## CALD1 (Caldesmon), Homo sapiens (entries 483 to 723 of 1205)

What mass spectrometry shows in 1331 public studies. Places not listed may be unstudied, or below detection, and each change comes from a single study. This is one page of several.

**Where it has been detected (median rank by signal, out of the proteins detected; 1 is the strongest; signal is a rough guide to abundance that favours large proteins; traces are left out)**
heart left ventricle [no. 890 of 3100 (5 studies, 600 to 1400)]
mural thrombus [no. 670 of 1700 (1 study)]
gastric cancer cell lines [no. 1400 of 7500 (1 study)]
anterior lens capsule [no. 1200 of 5500 (1 study)]
brain [no. 1200 of 5700 (2 studies, 1100 to 1400)]
Mast97 cells [no. 1500 of 8700 (1 study)]
mammary xenograft tumor (Homo sapiens with Mus musculus) [no. 1500 of 8100 (1 study)]
HPDE cells [no. 820 of 2500 (1 study)]
22Rv1 cells [no. 1200 of 5100 (8 studies, middle half 920 to 1900)]
amnion [no. 750 of 2100 (1 study)]
Huh7 xenograft tumor (Homo sapiens with Mus musculus) [no. 1100 of 4400 (1 study)]
SNU-475 cells [no. 530 of 1000 (1 study)]
A431 cells [no. 1500 of 8000 (2 studies, 1100 to 1800)]
UPMM3 cells [no. 950 of 3200 (1 study)]
rectal cancer [no. 1100 of 4000 (1 study)]
QBI-293 cells [no. 1400 of 7000 (1 study)]
H460 cells [no. 920 of 3000 (1 study)]
brainstem organoids [no. 920 of 3000 (1 study)]
embryo [no. 580 of 1200 (1 study)]
epidermal keratinocytes [no. 610 of 1300 (1 study)]
SiHa cells [no. 650 of 1400 (1 study)]
left ventricle myocardium [no. 900 of 2700 (2 studies, 440 to 1400)]
NBL-S cells [no. 1100 of 3900 (1 study)]
cartilage chondrocytes [no. 980 of 3100 (1 study)]
iPSC-derived midbrain dopaminergic neurons [no. 1500 of 6800 (2 studies, 330 to 2600)]
CD4+CCR6+ T cells [no. 1300 of 5000 (1 study)]
iPSC-derived neurons [no. 1400 of 6600 (5 studies, 760 to 3000)]
RKO cells [no. 1300 of 5200 (7 studies, 280 to 1800)]
HEK293 cells [no. 1400 of 5900 (48 studies, middle half 1100 to 2100)]
iPSC-derived neural cells [no. 1600 of 8300 (1 study)]
Ewing sarcoma cells [no. 1500 of 7300 (1 study)]
vertebra [no. 1400 of 5700 (1 study)]
SW620 cells [no. 1500 of 6700 (4 studies, 1000 to 1900)]
MAST109 cells [no. 1700 of 8700 (1 study)]
pluripotent stem cells [no. 1400 of 5600 (1 study)]
olfactory neuroepithelial cells [no. 980 of 2900 (1 study)]
frontal lobe [no. 990 of 3000 (1 study)]
HGEK-16 gingival keratinocytes (Homo sapiens with Aggregatibacter actinomycetemcomitans) [no. 1100 of 3300 (1 study)]
soleus muscle [no. 1200 of 4700 (2 studies, 660 to 1800)]
differentiated SH-SY5Y cells [no. 670 of 1300 (1 study)]
KCNR cells [no. 1700 of 8700 (1 study)]
high-grade glioma [no. 1100 of 3500 (2 studies, 650 to 1500)]
pancreatic islets [no. 1300 of 4700 (3 studies, 400 to 1300)]
pluripotent stem cell-derived neurons [no. 1200 of 4100 (1 study)]
Ewing sarcoma xenograft tumors (Homo sapiens with Mus musculus) [no. 1400 of 5600 (1 study)]
VL-17A cells [no. 1500 of 6100 (1 study)]
H226 cells [no. 1000 of 3100 (1 study)]
HCT116 cells [no. 1400 of 5300 (31 studies, middle half 970 to 1700)]
LS180 cells [no. 2000 of 11000 (1 study)]
craniopharyngioma [no. 1100 of 3600 (1 study)]
hippocampus [no. 1200 of 4100 (2 studies, 1000 to 1400)]
T-REx-293 cells [no. 1600 of 7100 (2 studies, 1200 to 1900)]
SK-N-BE(2) cells (Homo sapiens with Human alphaherpesvirus 3) [no. 1400 of 5600 (1 study)]
myocardium [no. 1000 of 2800 (1 study)]
HEK293 Flp-In cells [no. 1700 of 8400 (1 study)]
iPSC-derived neural stem cells (Homo sapiens with Zika virus) [no. 740 of 1500 (1 study)]
OV81.2 cells [no. 1600 of 7200 (1 study)]
LNCaP cells [no. 1300 of 5000 (8 studies, middle half 760 to 2000)]
pancreas [no. 1100 of 3600 (6 studies, 350 to 1800)]
thyroid [no. 850 of 1900 (3 studies, 620 to 950)]
neural stem cell spheroids [no. 1000 of 2600 (1 study)]
HCCLM3 cells [no. 1500 of 5800 (1 study)]
cultured adipocytes [no. 1500 of 6000 (1 study)]
OECM-1 cells [no. 1600 of 6700 (1 study)]
skeletal muscle [no. 970 of 2400 (12 studies, middle half 660 to 1200)]
ES-2 cells [no. 1400 of 4800 (1 study)]
cerebral cortex [no. 1500 of 5500 (4 studies, 620 to 3200)]
HEK293T cells [no. 1500 of 5400 (44 studies, middle half 1000 to 2000)]
SW1710 cells [no. 1000 of 2500 (1 study)]
iPSC-derived skeletal muscle cells [no. 690 of 1200 (1 study)]
premotor cortex [no. 1200 of 3700 (1 study)]
VCaP cells [no. 1600 of 6300 (2 studies, 880 to 2300)]
maternal-fetal contact region [no. 710 of 1200 (1 study)]
intermediate monocytes [no. 1300 of 4100 (1 study)]
A375R cells [no. 1500 of 5600 (1 study)]
PC-3 cells [no. 1600 of 6400 (9 studies, middle half 1300 to 2200)]
urothelial tumor cells [no. 1300 of 3700 (1 study)]
NCI-H2030 cells [no. 1500 of 5600 (2 studies, 820 to 2300)]
H1299 cells [no. 1800 of 7300 (3 studies, 480 to 4000)]
iPSC-derived neuronal cells [no. 1800 of 7600 (1 study)]
urothelial tumoroids [no. 1300 of 3800 (1 study)]
enteroids [no. 1700 of 6300 (1 study)]
skin organoid epidermis [no. 1800 of 7100 (1 study)]
JSQ-3 cells [no. 1200 of 3300 (1 study)]
skeletal muscle fibers [no. 1000 of 2300 (4 studies, 900 to 1400)]
cardiac organoids [no. 1500 of 5200 (2 studies, 1300 to 1700)]
SK-HEP-1 cells [no. 1300 of 3600 (1 study)]
cerebellum [no. 1300 of 3800 (3 studies, 960 to 2600)]
PSN1 cells [no. 2000 of 8900 (1 study)]
lung adenocarcinoma cells [no. 1800 of 7100 (2 studies, 600 to 3000)]
prefrontal cortex [no. 1500 of 5100 (2 studies, 1100 to 2000)]
SW480 cells [no. 1800 of 6700 (8 studies, middle half 1400 to 1900)]
MFM223 and MDA-MB-231 cells [no. 1800 of 6900 (1 study)]
jejunal mucosa [no. 1700 of 6400 (1 study)]
olfactory bulb [no. 1200 of 3000 (2 studies, 1100 to 1300)]
MIA PaCa-2 cells [no. 1600 of 5200 (10 studies, middle half 910 to 1900)]
BPH1 cells [no. 870 of 1600 (1 study)]
gastric tumor tissue [no. 850 of 1500 (1 study)]
HepaRG cells [no. 1000 of 2200 (3 studies, 930 to 1200)]
LS174T cells [no. 1700 of 6000 (1 study)]
H1792 cells [no. 1200 of 2900 (1 study)]
DLD-1 cells [no. 2100 of 8900 (3 studies, 1400 to 4600)]
double-positive cells [no. 1700 of 5800 (1 study)]
Flp-In 293 cells [no. 2000 of 7700 (1 study)]
low-grade serous ovarian cancer cells [no. 1300 of 3400 (1 study)]
prostate cancer cells [no. 1900 of 7100 (3 studies, 620 to 4100)]
HaCaT cells [no. 1900 of 7100 (4 studies, 1200 to 2200)]
skull bone marrow [no. 1500 of 4300 (1 study)]
pancreatic cancer cells [no. 1800 of 5900 (2 studies, 1200 to 2400)]
EBC-1 cells [no. 1700 of 5000 (2 studies, 1100 to 2200)]
UM-UC-3 cells [no. 1500 of 4100 (2 studies, 1500 to 1600)]
NALM-6 cells [no. 2100 of 8100 (1 study)]
cortical neurons [no. 1100 of 2200 (1 study)]
bone marrow plasma cells [no. 1600 of 4400 (2 studies, 1200 to 2000)]
C3A cells [no. 1400 of 3400 (1 study)]
colon cancer cells [no. 1900 of 6100 (1 study)]
UMRC-2 cells [no. 1200 of 2400 (1 study)]
BE(2)-C cells [no. 1800 of 5400 (2 studies, 1600 to 2000)]
cardiac microtissue [no. 1400 of 3300 (1 study)]
HD-MB03 cells [no. 1600 of 4300 (2 studies, 1000 to 2200)]
pancreatic cancer cell lines [no. 1500 of 3500 (1 study)]
iPSC-derived macrophages [no. 2100 of 7200 (2 studies, 1900 to 2400)]
PC-3 and PC-3M cells [no. 1300 of 2600 (1 study)]
PL45 cells [no. 1300 of 2500 (1 study)]
H4 neuroglioma cells [no. 1500 of 3500 (1 study)]
monocytes [no. 1500 of 3400 (2 studies, 430 to 2600)]
right atrial appendage [no. 1600 of 3900 (1 study)]
HUVEC-CS cells [no. 2000 of 5900 (1 study)]
exocrine pancreas [no. 2000 of 5800 (2 studies, 1700 to 2300)]
H292 cells [no. 1100 of 1700 (1 study)]
SQ20B cells [no. 1500 of 3200 (1 study)]
IMR-32 cells [no. 1500 of 3200 (1 study)]
colon organoids [no. 2400 of 7500 (1 study)]
MelJuSo cells [no. 1900 of 5000 (2 studies, 1200 to 2700)]
bile [no. 1200 of 2000 (2 studies, 1100 to 1300)]
A431/CCKBR cells [no. 1600 of 3500 (1 study)]
HepAD38 cells [no. 1800 of 4400 (1 study)]
hippocampal graft (Homo sapiens with Mus musculus) [no. 2400 of 7600 (1 study)]
BT12 cells [no. 1300 of 2400 (1 study)]
white matter [no. 2000 of 5200 (2 studies, 2000 to 2100)]
intestinal epithelial cell monolayers [no. 2100 of 5500 (1 study)]
colon goblet cells [no. 2300 of 6800 (1 study)]
HaCaT cells (Homo sapiens with Human alphaherpesvirus 1) [no. 2200 of 5800 (1 study)]
MDA-MB-435 cells [no. 1300 of 2000 (1 study)]
cortical organoids [no. 2000 of 4800 (3 studies, 1200 to 2600)]
SU-DIPGXIII cells [no. 1500 of 2600 (1 study)]
iPSC-derived cortical neurons [no. 2100 of 5500 (2 studies, 2000 to 2200)]
T47D cells [no. 2200 of 5900 (3 studies, 1900 to 4100)]
OV231 cells [no. 2500 of 7200 (1 study)]
HPAC cells [no. 1400 of 2400 (1 study)]
IGROV1 cells [no. 2200 of 5200 (1 study)]
SCC-25 cells [no. 1700 of 3300 (1 study)]
SK-N-BE(2)-C cells [no. 2100 of 4700 (1 study)]
brainstem [no. 1900 of 4000 (1 study)]
honeycomb cyst airway [no. 1800 of 3500 (1 study)]
blastocyst [no. 2300 of 5800 (1 study)]
substantia nigra [no. 2200 of 5000 (2 studies, 2200 to 2300)]
neurons [no. 2400 of 5800 (1 study)]
organotypic epidermis [no. 2600 of 6700 (1 study)]
KYSE-270 cells [no. 2900 of 8300 (1 study)]
ventricular zone [no. 1600 of 2600 (1 study)]
TT cells [no. 2900 of 8100 (1 study)]
MDA-MB-231-LM2 cells [no. 2400 of 5600 (1 study)]
H1944 cells [no. 1700 of 2700 (1 study)]
frontal cortex [no. 2100 of 3900 (4 studies, 1200 to 2800)]
cultured cancer cells [no. 3000 of 8300 (1 study)]
B cells [no. 2300 of 4900 (2 studies, 740 to 3900)]
diffuse intrinsic pontine glioma cells [no. 2000 of 3300 (1 study)]
SUIT-2 cells [no. 1700 of 2500 (1 study)]
RMG-1 cells [no. 1700 of 2500 (1 study)]
SW48 cells [no. 2000 of 3400 (1 study)]
Calu-3 cells (Homo sapiens with Severe acute respiratory syndrome coronavirus 2) [no. 3100 of 7500 (2 studies, 1200 to 4900)]
OMM2.3 cells [no. 2100 of 3300 (1 study)]
motor cortex [no. 2000 of 3000 (1 study)]
brain organoids (Homo sapiens with Oropouche virus) [no. 2600 of 5200 (1 study)]
iPSC-derived dopaminergic neurons [no. 3500 of 8800 (1 study)]
Purkinje cells [no. 2200 of 3400 (1 study)]
SCaBER cells [no. 2900 of 5400 (1 study)]
teratoma [no. 2300 of 3400 (1 study)]
occipital cortex [no. 2500 of 3800 (1 study)]
induced neurons [no. 3500 of 7600 (3 studies, 1800 to 4000)]
PANC-1 cells [no. 3800 of 7800 (3 studies, 3700 to 6000)]
HEK293T cells (Homo sapiens with Severe acute respiratory syndrome coronavirus 2) [no. 3100 of 5200 (1 study)]
AML blasts [no. 3100 of 5000 (1 study)]
peripheral blood leukemia cells [no. 3300 of 5700 (2 studies, 2700 to 3900)]
EGI-1 cells [no. 3400 of 5800 (1 study)]
MCF-7 cells [no. 3800 of 7300 (7 studies, 1000 to 5100)]
Jurkat cells [no. 3900 of 7500 (3 studies, 2500 to 4700)]
nasal epithelium ALI culture (Homo sapiens with Severe acute respiratory syndrome coronavirus 2) [no. 3000 of 4300 (1 study)]
temporal cortex [no. 3300 of 5300 (1 study)]
143B cells [no. 3100 of 4500 (1 study)]
pelvis [no. 3500 of 5400 (1 study)]
MCF7 and T47D cells [no. 4200 of 7400 (1 study)]
colorectal cancer organoids [no. 3900 of 6200 (1 study)]
AML cells [no. 3900 of 6000 (1 study)]
DU145 cells [no. 4000 of 6200 (2 studies, 3900 to 4200)]
pelvis bone marrow [no. 3800 of 5500 (1 study)]
germinal vesicle oocytes [no. 4000 of 6000 (1 study)]
cervical squamous cell carcinoma cells [no. 4200 of 6300 (1 study)]
jejunal enteroids [no. 4300 of 6700 (1 study)]
D283 Med cells [no. 6400 of 9600 (1 study)]

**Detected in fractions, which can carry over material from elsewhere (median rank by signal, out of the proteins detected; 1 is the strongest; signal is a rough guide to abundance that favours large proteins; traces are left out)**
stomach, ultrafiltrate below 10 kDa [no. 3 of 1700 (1 study)]
stomach, ultrafiltrate fraction (<10 kDa) [no. 6 of 410 (1 study)]
cancer-associated fibroblasts, culture medium [no. 25 of 4100 (1 study)]
Huh7 cells, cytoplasm [no. 32 of 5700 (1 study)]
cancer-associated myofibroblasts, culture medium [no. 15 of 1000 (1 study)]
aorta, heparin cation exchange peak [no. 21 of 1900 (1 study)]
fibroblasts, nucleus (Homo sapiens with Murine respirovirus) [no. 41 of 6600 (1 study)]
U-87 MG cells, histones [no. 9 of 320 (1 study)]
fibroblasts, nucleus [no. 44 of 6600 (1 study)]
blood serum, peptide fraction [no. 7 of 140 (1 study)]
Huh7 cells, nucleus [no. 46 of 4200 (1 study)]
podocytes, integrin adhesion complexes [no. 15 of 320 (1 study)]
endothelial cell-pericyte junctions, cell-cell junctions [no. 22 of 630 (1 study)]
aorta, anion exchange early peak [no. 31 of 1200 (1 study)]
fibroblasts, mitochondria [no. 48 of 2300 (1 study)]
fibroblasts, organelles (Homo sapiens with Murine respirovirus) [no. 88 of 6700 (1 study)]
iPSC-derived cardiac fibroblast matrix, decellularized extracellular matrix [no. 86 of 5700 (1 study)]
platelets, secretome [no. 53 of 1900 (1 study)]
pancreatic stellate cells, culture medium [no. 59 of 2100 (1 study)]
glioblastoma cells, mitochondria-associated membranes [no. 120 of 7500 (1 study)]
fibroblasts, organelles [no. 120 of 6700 (1 study)]
aorta, whole extract [no. 56 of 1200 (1 study)]
engineered vascular tissue, soluble extract [no. 150 of 8100 (1 study)]
lung microvascular endothelial cells, culture medium [no. 30 of 300 (1 study)]
foreskin fibroblasts, cytoplasm [no. 140 of 5900 (1 study)]
stem cells from human exfoliated deciduous teeth, culture medium [no. 87 of 2100 (1 study)]
U2OS cells, microtubule-enriched residue [no. 100 of 2800 (1 study)]
atherosclerotic plaque, culture medium [no. 41 of 470 (1 study)]
bone marrow mesenchymal stromal cells, culture medium [no. 91 of 1900 (1 study)]
HEK293T cells, gel filtration complex fractions [no. 84 of 1500 (1 study)]
CD4+ T cells, cell surface [no. 45 of 420 (1 study)]
bone marrow mesenchymal stem cells, culture medium [no. 67 of 870 (1 study)]
aorta, anion exchange late peak [no. 78 of 1200 (1 study)]
vascular smooth muscle cells, extracellular matrix [no. 50 of 480 (1 study)]
fibroblasts, mitochondria-enriched membranes [no. 130 of 3100 (1 study)]
iPSC-derived astrocytes, culture medium [no. 140 of 3100 (1 study)]
myotubes, culture medium [no. 120 of 2500 (1 study)]
BJ fibroblasts, protein aggregates [no. 93 of 1500 (1 study)]
HBEC34-KT cells, culture medium [no. 170 of 5000 (1 study)]
endometrial stromal cells, culture medium [no. 21 of 74 (1 study)]